== Putative U3 small nucleolar ribonucleoprotein (IMP4), Arabidopsis thaliana ==

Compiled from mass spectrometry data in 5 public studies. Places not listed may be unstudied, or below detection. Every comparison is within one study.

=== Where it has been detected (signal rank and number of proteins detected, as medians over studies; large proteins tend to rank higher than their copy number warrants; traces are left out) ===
* seedling; #3300 of 6300 (2 studies, 3200 to 3400)
* root; #3300 of 4800 (1 study)
* seed; #4600 of 7800 (1 study)

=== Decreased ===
* Cvi-0 vs Col-0, imbibed seeds, monosomal fraction — seeds of Arabidopsis thaliana accession Cvi-0 vs seeds of Arabidopsis thaliana accession Col-0 — 5.8x (n=3)